**Low molecular weight protein fraction of serum from healthy adult humans (rows 1–187 of 375)**

Serum from healthy adults was enriched for its smaller proteins by precipitating the large, abundant ones with organic solvent or by ultrafiltration. The protein fragments were then measured by data-independent acquisition mass spectrometry. These people served as controls in a study of gastric carcinoma.

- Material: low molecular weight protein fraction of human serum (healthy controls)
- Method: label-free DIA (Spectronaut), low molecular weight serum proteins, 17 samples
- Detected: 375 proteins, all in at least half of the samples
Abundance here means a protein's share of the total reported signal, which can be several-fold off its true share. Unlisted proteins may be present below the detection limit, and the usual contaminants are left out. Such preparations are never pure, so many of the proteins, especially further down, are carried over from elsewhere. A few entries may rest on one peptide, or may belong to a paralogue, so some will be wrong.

| Rank | Gene name | Accession | Protein | Amount (%) | Seen in | Annotated in |
| --- | --- | --- | --- | --- | --- | --- |
| 1 | ALB | P02768 | Albumin | 33 | 17/17 | secreted |
| 2 | APOA1 | P02647 | Apolipoprotein A-I | 13 | 17/17 | secreted |
| 3 | ORM1 | P02763 | Alpha-1-acid glycoprotein 1 | 5.7 | 17/17 | secreted |
| 4 | TF | P02787 | Serotransferrin | 4.7 | 17/17 | secreted |
| 5 | HPX | P02790 | Hemopexin | 4.7 | 17/17 | secreted |
| 6 | AHSG | P02765 | Alpha-2-HS-glycoprotein | 2.7 | 17/17 | secreted |
| 7 | SERPINA1 | P01009 | Alpha-1-antitrypsin | 1.7 | 17/17 | secreted and endoplasmic reticulum |
| 8 | APOA2 | P02652 | Apolipoprotein A-II | 1.7 | 17/17 | secreted |
| 9 | TTR | P02766 | Transthyretin | 1.4 | 17/17 | secreted and cytoplasm |
| 10 | APOA4 | P06727 | Apolipoprotein A-IV | 1.4 | 17/17 | secreted |
| 11 | HP | P00738 | Haptoglobin | 1.4 | 17/17 | secreted |
| 12 | A1BG | P04217 | Alpha-1B-glycoprotein | 1.4 | 17/17 | secreted |
| 13 | APOC3 | P02656 | Apolipoprotein C-III | 1.3 | 17/17 | secreted |
| 14 | F2 | P00734 | Prothrombin | 1.2 | 17/17 | secreted and extracellular space |
| 15 | ORM2 | P19652 | Alpha-1-acid glycoprotein 2 | 1.2 | 17/17 | secreted |
| 16 | APOC4-APOC2 | K7ER74 | Protein APOC4-APOC2 | 0.97 | 17/17 |  |
| 17 | GC | D6RF35 | Vitamin D-binding protein | 0.94 | 17/17 |  |
| 18 | APOD | P05090 | Apolipoprotein D | 0.9 | 17/17 | secreted |
| 19 | AZGP1 | P25311 | Zinc-alpha-2-glycoprotein | 0.82 | 17/17 | secreted |
| 20 | HRG | P04196 | Histidine-rich glycoprotein | 0.76 | 17/17 | secreted |
| 21 | CP | P00450 | Ceruloplasmin | 0.74 | 17/17 | secreted |
| 22 | SERPINA3 | P01011 | Alpha-1-antichymotrypsin | 0.65 | 17/17 | secreted |
| 23 | AMBP | P02760 | Protein AMBP | 0.61 | 17/17 | secreted and endoplasmic reticulum |
| 24 | KNG1 | P01042 | Kininogen-1 | 0.58 | 17/17 | secreted and extracellular space |
| 25 | APOM | O95445 | Apolipoprotein M | 0.57 | 17/17 | secreted |
| 26 | IGHA2 | P01877 | Immunoglobulin heavy constant alpha 2 | 0.55 | 17/17 | secreted and cell membrane |
| 27 | VTN | P04004 | Vitronectin | 0.55 | 17/17 | secreted and extracellular space |
| 28 | RBP4 | P02753 | Retinol-binding protein 4 | 0.54 | 17/17 | secreted |
| 29 | IGHA1 | P01876 | Immunoglobulin heavy constant alpha 1 | 0.53 | 17/17 | secreted and cell membrane |
| 30 | LRG1 | P02750 | Leucine-rich alpha-2-glycoprotein | 0.44 | 17/17 | secreted |
| 31 | AGT | P01019 | Angiotensinogen | 0.43 | 17/17 | secreted |
| 32 | HBB | P68871 | Hemoglobin subunit beta | 0.43 | 17/17 |  |
| 33 | APOC1 | P02654 | Apolipoprotein C-I | 0.39 | 17/17 | secreted |
| 34 | IGLC2/IGLC3 | P0DOY2 | Immunoglobulin lambda constant 2 | 0.38 | 17/17 | secreted and cell membrane |
| 35 | CLU | P10909 | Clusterin | 0.37 | 17/17 | secreted and cytoplasm |
| 36 | ITIH2 | P19823 | Inter-alpha-trypsin inhibitor heavy chain H2 | 0.26 | 17/17 | secreted |
| 37 | SERPING1 | P05155 | Plasma protease C1 inhibitor | 0.26 | 17/17 | secreted |
| 38 | AFM | P43652 | Afamin | 0.24 | 17/17 | secreted |
| 39 | PGLYRP2 | Q96PD5 | N-acetylmuramoyl-L-alanine amidase | 0.23 | 17/17 | secreted and membrane |
| 40 | SERPINA6 | P08185 | Corticosteroid-binding globulin | 0.22 | 17/17 | secreted |
| 41 | PON1 | P27169 | Serum paraoxonase/arylesterase 1 | 0.22 | 17/17 | secreted and extracellular space |
| 42 | LUM | P51884 | Lumican | 0.2 | 17/17 | secreted and extracellular space |
| 43 | C3 | P01024 | Complement C3 | 0.18 | 17/17 | secreted and cell surface |
| 44 | SERPINC1 | P01008 | Antithrombin-III | 0.15 | 17/17 | secreted and extracellular space |
| 45 | IGKV2-40/IGKV2D-40 | A0A087WW87 | Immunoglobulin kappa variable 2-40 | 0.14 | 17/17 | secreted and cell membrane |
| 46 | A0A087WWT3 | A0A087WWT3 | Serum albumin | 0.14 | 17/17 |  |
| 47 | IGKC | P01834 | Immunoglobulin kappa constant | 0.12 | 17/17 | secreted and cell membrane |
| 48 | A2M | P01023 | Alpha-2-macroglobulin | 0.12 | 17/17 | secreted |
| 49 | HBA1 | P69905 | Hemoglobin subunit alpha | 0.12 | 17/17 |  |
| 50 | IGHG1 | P01857 | Immunoglobulin heavy constant gamma 1 | 0.12 | 17/17 | secreted and cell membrane |
| 51 | APOF | Q13790 | Apolipoprotein F | 0.12 | 17/17 | secreted |
| 52 | ECM1 | Q16610 | Extracellular matrix protein 1 | 0.12 | 17/17 | secreted and extracellular space |
| 53 | ITIH4 | Q14624 | Inter-alpha-trypsin inhibitor heavy chain H4 | 0.11 | 17/17 | secreted |
| 54 | APOE | P02649 | Apolipoprotein E | 0.1 | 17/17 | secreted and extracellular space |
| 55 | LCAT | P04180 | Phosphatidylcholine-sterol acyltransferase | 0.1 | 17/17 | secreted |
| 56 | SERPINF2 | P08697 | Alpha-2-antiplasmin | 0.1 | 17/17 | secreted |
| 57 | CPN2 | P22792 | Carboxypeptidase N subunit 2 | 0.093 | 17/17 | secreted |
| 58 | SHBG | P04278 | Sex hormone-binding globulin | 0.089 | 17/17 | secreted |
| 59 | CNDP1 | Q96KN2 | Beta-Ala-His dipeptidase | 0.088 | 17/17 | secreted |
| 60 | PPBP | P02775 | Platelet basic protein | 0.085 | 17/17 | secreted |
| 61 | IGFALS | P35858 | Insulin-like growth factor-binding protein complex acid labile subunit | 0.083 | 17/17 | secreted and extracellular space |
| 62 | SELENOP | P49908 | Selenoprotein P | 0.076 | 17/17 | secreted |
| 63 | B4E1Z4 | B4E1Z4 | cDNA FLJ55673, highly similar to Complement factor B (EC 3.4.21.47) | 0.076 | 17/17 |  |
| 64 | ITIH1 | P19827 | Inter-alpha-trypsin inhibitor heavy chain H1 | 0.073 | 17/17 | secreted |
| 65 | GPLD1 | P80108 | Phosphatidylinositol-glycan-specific phospholipase D | 0.072 | 17/17 | secreted |
| 66 | FETUB | Q9UGM5 | Fetuin-B | 0.071 | 17/17 | secreted |
| 67 | HPR | P00739 | Haptoglobin-related protein | 0.065 | 17/17 | secreted |
| 68 | IGLL5 | B9A064 | Immunoglobulin lambda-like polypeptide 5 | 0.061 | 17/17 | secreted |
| 69 | BTD | P43251 | Biotinidase | 0.057 | 17/17 | secreted and extracellular space |
| 70 | APOL1 | O14791 | Apolipoprotein L1 | 0.054 | 17/17 | secreted |
| 71 | HYKK | A2RU49 | Hydroxylysine kinase | 0.054 | 17/17 | cytoplasm |
| 72 | IGHG2 | P01859 | Immunoglobulin heavy constant gamma 2 | 0.053 | 17/17 | secreted and cell membrane |
| 73 | SELL | P14151 | L-selectin | 0.053 | 17/17 | cell membrane |
| 74 | SERPINA4 | P29622 | Kallistatin | 0.053 | 17/17 | secreted |
| 75 | SERPIND1 | P05546 | Heparin cofactor 2 | 0.051 | 17/17 |  |
| 76 | IGKV3-15 | P01624 | Immunoglobulin kappa variable 3-15 | 0.05 | 17/17 | secreted and cell membrane |
| 77 | SERPINA7 | P05543 | Thyroxine-binding globulin | 0.049 | 17/17 | secreted |
| 78 | IGKV4-1 | P06312 | Immunoglobulin kappa variable 4-1 | 0.049 | 17/17 | secreted and cell membrane |
| 79 | F13A1 | P00488 | Coagulation factor XIII A chain | 0.048 | 17/17 | cytoplasm and secreted |
| 80 | CLEC3B | P05452 | Tetranectin | 0.048 | 17/17 | secreted |
| 81 | PON3 | Q15166 | Serum paraoxonase/lactonase 3 | 0.047 | 17/17 | secreted and extracellular space |
| 82 | GPX3 | P22352 | Glutathione peroxidase 3 | 0.046 | 17/17 | secreted |
| 83 | IGKV1D-33/IGKV1-33 | P01593 | Immunoglobulin kappa variable 1D-33 | 0.046 | 17/17 | secreted and cell membrane |
| 84 | SPARC | P09486 | SPARC | 0.042 | 17/17 | secreted and extracellular space |
| 85 | LGALS3BP | Q08380 | Galectin-3-binding protein | 0.041 | 17/17 | secreted and extracellular space |
| 86 | ZNF350 | Q9GZX5 | Zinc finger protein 350 | 0.04 | 17/17 | nucleus |
| 87 | IGHV1-18 | A0A0C4DH31 | Immunoglobulin heavy variable 1-18 | 0.038 | 17/17 | secreted and cell membrane |
| 88 | APOH | P02749 | Beta-2-glycoprotein 1 | 0.038 | 17/17 | secreted |
| 89 | IGKV1-27 | A0A075B6S5 | Immunoglobulin kappa variable 1-27 | 0.038 | 17/17 | secreted and cell membrane |
| 90 | CD44 | P16070 | CD44 antigen | 0.037 | 17/17 | cell membrane and cell projection |
| 91 | SERPINF1 | P36955 | Pigment epithelium-derived factor | 0.036 | 17/17 | secreted and melanosome |
| 92 | C4B | P0C0L5 | Complement C4-B | 0.034 | 17/17 | secreted and synapse |
| 93 | IGHV1-3 | A0A0C4DH29 | Immunoglobulin heavy variable 1-3 | 0.032 | 17/17 | secreted and cell membrane |
| 94 | IGKV3-20 | P01619 | Immunoglobulin kappa variable 3-20 | 0.032 | 17/17 | secreted and cell membrane |
| 95 | F5 | P12259 | Coagulation factor V | 0.032 | 17/17 | secreted |
| 96 | ITIH3 | Q06033 | Inter-alpha-trypsin inhibitor heavy chain H3 | 0.031 | 17/17 | secreted |
| 97 | CA1 | P00915 | Carbonic anhydrase 1 | 0.031 | 17/17 | cytoplasm |
| 98 | C9 | P02748 | Complement component C9 | 0.029 | 17/17 | secreted and target cell membrane |
| 99 | HGFAC | Q04756 | Hepatocyte growth factor activator serine protease | 0.028 | 17/17 | secreted |
| 100 | IGHG4 | P01861 | Immunoglobulin heavy constant gamma 4 | 0.028 | 17/17 | secreted and cell membrane |
| 101 | LCP1 | P13796 | Plastin-2 | 0.028 | 17/17 | cytoplasm and cytoskeleton |
| 102 | IGKV3D-11/IGKV3-11 | A0A0A0MRZ8 | Immunoglobulin kappa variable 3D-11 | 0.026 | 17/17 | secreted and cell membrane |
| 103 | PER2 | O15055 | Period circadian protein homolog 2 | 0.024 | 17/17 | nucleus and cytoplasm |
| 104 | GP1BA | P07359 | Platelet glycoprotein Ib alpha chain | 0.024 | 17/17 | membrane |
| 105 | CFHR4 | Q92496 | Complement factor H-related protein 4 | 0.023 | 17/17 | secreted |
| 106 | SAA1 | P0DJI8 | Serum amyloid A-1 protein | 0.023 | 17/17 | secreted |
| 107 | IGHV1OR15-1 | A0A075B7D0 | Protein IGHV1OR15-1 | 0.022 | 17/17 |  |
| 108 | C4A | P0C0L4 | Complement C4-A | 0.022 | 17/17 | secreted and synapse |
| 109 | LAMP2 | P13473 | Lysosome-associated membrane glycoprotein 2 | 0.022 | 17/17 | lysosome and endosome membrane |
| 110 | IGHV3-7 | P01780 | Immunoglobulin heavy variable 3-7 | 0.021 | 17/17 | secreted and cell membrane |
| 111 | A0A0J9YY99 | A0A0J9YY99 | Ig-like domain-containing protein | 0.021 | 17/17 |  |
| 112 | EFEMP1 | Q12805 | EGF-containing fibulin-like extracellular matrix protein 1 | 0.021 | 17/17 | secreted and extracellular space |
| 113 | IGKV3D-20 | A0A0C4DH25 | Immunoglobulin kappa variable 3D-20 | 0.019 | 17/17 | secreted and cell membrane |
| 114 | IGFBP3 | P17936 | Insulin-like growth factor-binding protein 3 | 0.019 | 17/17 | secreted and nucleus |
| 115 | CRISP3 | P54108 | Cysteine-rich secretory protein 3 | 0.019 | 17/17 | secreted |
| 116 | IGLV1-47 | P01700 | Immunoglobulin lambda variable 1-47 | 0.019 | 17/17 | secreted and cell membrane |
| 117 | B2M | P61769 | Beta-2-microglobulin | 0.019 | 17/17 | secreted and cell surface |
| 118 | IGHM | P01871 | Immunoglobulin heavy constant mu | 0.018 | 17/17 | secreted and cell membrane |
| 119 | FGA | P02671 | Fibrinogen alpha chain | 0.018 | 17/17 | secreted |
| 120 | PLTP | P55058 | Phospholipid transfer protein | 0.018 | 17/17 | secreted and nucleus |
| 121 | TREML1 | Q86YW5 | Trem-like transcript 1 protein | 0.018 | 17/17 | cell membrane and cytoplasm |
| 122 | IGKV2D-24/IGKV2-24 | A0A075B6R9 | Probable non-functional immunoglobulin kappa variable 2D-24 | 0.018 | 17/17 | secreted and cell membrane |
| 123 | PRDX2 | P32119 | Peroxiredoxin-2 | 0.018 | 17/17 | cytoplasm |
| 124 | CST3 | P01034 | Cystatin-C | 0.017 | 17/17 | secreted |
| 125 | VASN | Q6EMK4 | Vasorin | 0.017 | 17/17 | membrane and secreted |
| 126 | SAA4 | P35542 | Serum amyloid A-4 protein | 0.016 | 17/17 | secreted |
| 127 | PLG | P00747 | Plasminogen | 0.016 | 17/17 | secreted |
| 128 | TUBB1 | Q9H4B7 | Tubulin beta-1 chain | 0.015 | 12/17 | cytoplasm and cytoskeleton |
| 129 | CFI | E7ETH0 | Complement factor I | 0.015 | 17/17 |  |
| 130 | IGLV3-19 | P01714 | Immunoglobulin lambda variable 3-19 | 0.015 | 16/17 | secreted and cell membrane |
| 131 | CD14 | P08571 | Monocyte differentiation antigen CD14 | 0.015 | 17/17 | cell membrane and secreted |
| 132 | A0A0B4J2B5 | A0A0B4J2B5 | Protein IGHV3OR16-9 | 0.014 | 17/17 |  |
| 133 | C1RL | Q9NZP8 | Complement C1r subcomponent-like protein | 0.014 | 17/17 | secreted |
| 134 | PTGDS | P41222 | Prostaglandin-H2 D-isomerase | 0.014 | 17/17 | rough endoplasmic reticulum and nucleus |
| 135 | PI16 | Q6UXB8 | Peptidase inhibitor 16 | 0.013 | 17/17 | secreted |
| 136 | IGHV3OR16-12 | A0A075B7B8 | Protein IGHV3OR16-12 | 0.012 | 17/17 |  |
| 137 | LYVE1 | Q9Y5Y7 | Lymphatic vessel endothelial hyaluronic acid receptor 1 | 0.012 | 17/17 | cell membrane |
| 138 | A0A024R6I7 | A0A024R6I7 | Alpha-1-antitrypsin | 0.012 | 13/17 |  |
| 139 | DEFA1/DEFA3 | P59665 | Neutrophil defensin 1 | 0.012 | 17/17 | secreted |
| 140 | ICAM2 | P13598 | Intercellular adhesion molecule 2 | 0.012 | 17/17 | membrane and cell projection |
| 141 | IGLV1-40 | P01703 | Immunoglobulin lambda variable 1-40 | 0.012 | 17/17 | secreted and cell membrane |
| 142 | IGLV1-44 | P01699 | Immunoglobulin lambda variable 1-44 | 0.012 | 17/17 | secreted and cell membrane |
| 143 | ICOSLG | O75144 | ICOS ligand | 0.011 | 17/17 | cell membrane |
| 144 | FCGR3B | O75015 | Low affinity immunoglobulin gamma Fc region receptor III-B | 0.011 | 12/17 | cell membrane and secreted |
| 145 | RRP1 | P56182 | Ribosomal RNA processing protein 1 homolog A | 0.011 | 16/17 | nucleus and nucleolus |
| 146 | FCGR3A | P08637 | Low affinity immunoglobulin gamma Fc region receptor III-A | 0.011 | 17/17 | cell membrane and secreted |
| 147 | ATRN | O75882 | Attractin | 0.011 | 17/17 | cell membrane and secreted |
| 148 | IGHV3-72 | A0A0B4J1Y9 | Immunoglobulin heavy variable 3-72 | 0.011 | 17/17 | secreted and cell membrane |
| 149 | IGHV3-74 | A0A0B4J1X5 | Immunoglobulin heavy variable 3-74 | 0.01 | 9/17 | secreted and cell membrane |
| 150 | PSAP | P07602 | Prosaposin | 0.01 | 17/17 | lysosome and secreted |
| 151 | F10 | P00742 | Coagulation factor X | 0.01 | 17/17 | secreted |
| 152 | PF4V1 | P10720 | Platelet factor 4 variant | 0.01 | 17/17 | secreted |
| 153 | IGF2 | P01344 | Insulin-like growth factor 2 | 0.0097 | 17/17 | secreted |
| 154 | MMRN1 | Q13201 | Multimerin-1 | 0.0096 | 17/17 | secreted |
| 155 | CPB2 | Q96IY4 | Carboxypeptidase B2 | 0.0094 | 17/17 | secreted |
| 156 | ACTB/ACTG1 | P60709 | Actin, cytoplasmic 1 | 0.0093 | 17/17 | cytoplasm and cytoskeleton |
| 157 | PF4 | P02776 | Platelet factor 4 | 0.0092 | 17/17 | secreted |
| 158 | TUBB | P07437 | Tubulin beta chain | 0.009 | 16/17 | cytoplasm and cytoskeleton |
| 159 | IGLV7-43 | P04211 | Immunoglobulin lambda variable 7-43 | 0.0087 | 14/17 | secreted and cell membrane |
| 160 | HABP2 | Q14520 | Factor VII-activating protease | 0.0086 | 17/17 | secreted |
| 161 | PROC | P04070 | Vitamin K-dependent protein C | 0.0086 | 17/17 | secreted and Golgi |
| 162 | IGHV3-64D | A0A0J9YX35 | Immunoglobulin heavy variable 3-64D | 0.0086 | 16/17 | secreted and cell membrane |
| 163 | CETP | P11597 | Cholesteryl ester transfer protein | 0.0085 | 17/17 | secreted |
| 164 | IGLV3-21 | P80748 | Immunoglobulin lambda variable 3-21 | 0.008 | 17/17 | secreted and cell membrane |
| 165 | PTPRJ | Q12913 | Receptor-type tyrosine-protein phosphatase eta | 0.0078 | 17/17 | cell membrane and cell projection |
| 166 | CRTAC1 | Q9NQ79 | Cartilage acidic protein 1 | 0.0078 | 17/17 | secreted and extracellular space |
| 167 | IGKV3D-15 | A0A087WSY6 | Immunoglobulin kappa variable 3D-15 | 0.0077 | 17/17 | secreted and cell membrane |
| 168 | IGHV3-35 | A0A0C4DH35 | Probable non-functional immunoglobulin heavy variable 3-35 | 0.0072 | 16/17 | secreted and cell membrane |
| 169 | IGHG3 | P01860 | Immunoglobulin heavy constant gamma 3 | 0.007 | 17/17 | secreted and cell membrane |
| 170 | IGLV8-61 | A0A075B6I0 | Immunoglobulin lambda variable 8-61 | 0.007 | 14/17 | secreted and cell membrane |
| 171 | IGLV3-27 | P01718 | Immunoglobulin lambda variable 3-27 | 0.007 | 16/17 | secreted and cell membrane |
| 172 | IGHV3-49 | A0A0A0MS15 | Immunoglobulin heavy variable 3-49 | 0.007 | 17/17 | secreted and cell membrane |
| 173 | SAA2 | P0DJI9 | Serum amyloid A-2 protein | 0.0069 | 17/17 | secreted |
| 174 | IGHV4-61/IGHV4-39/IGHV4-59/… | A0A0C4DH41 | Immunoglobulin heavy variable 4-61 | 0.0066 | 17/17 | secreted and cell membrane |
| 175 | SRGN | P10124 | Serglycin | 0.0065 | 17/17 | cytoplasmic granule and cytolytic granule |
| 176 | PVR | P15151 | Poliovirus receptor | 0.0063 | 17/17 | cell membrane and secreted |
| 177 | HBD | P02042 | Hemoglobin subunit delta | 0.0061 | 17/17 |  |
| 178 | APCS | P02743 | Serum amyloid P-component | 0.0061 | 17/17 | secreted |
| 179 | GSN | P06396 | Gelsolin | 0.0061 | 17/17 | cytoplasm and cytoskeleton |
| 180 | IGLV1-51 | P01701 | Immunoglobulin lambda variable 1-51 | 0.0061 | 16/17 | secreted and cell membrane |
| 181 | ADIPOQ | Q15848 | Adiponectin | 0.006 | 17/17 | secreted |
| 182 | CTBS | Q01459 | Di-N-acetylchitobiase | 0.0058 | 17/17 | lysosome |
| 183 | PCYOX1 | Q9UHG3 | Prenylcysteine oxidase 1 | 0.0056 | 17/17 | lysosome |
| 184 | C2 | P06681 | Complement C2 | 0.0055 | 17/17 | secreted and cell surface |
| 185 | APMAP | Q9HDC9 | Adipocyte plasma membrane-associated protein | 0.0055 | 17/17 | membrane |
| 186 | TFPI | P10646 | Tissue factor pathway inhibitor | 0.0054 | 16/17 | secreted and microsome membrane |
| 187 | CSF1R | P07333 | Macrophage colony-stimulating factor 1 receptor | 0.0052 | 17/17 | cell membrane |

Enrichment is incomplete, so albumin, transferrin and other large, abundant plasma proteins remain prominent next to small carriers such as apolipoproteins A-I and A-II, transthyretin, retinol-binding protein 4 and alpha-1-acid glycoprotein. Haemoglobin beta is present and reflects some red cell lysis during collection.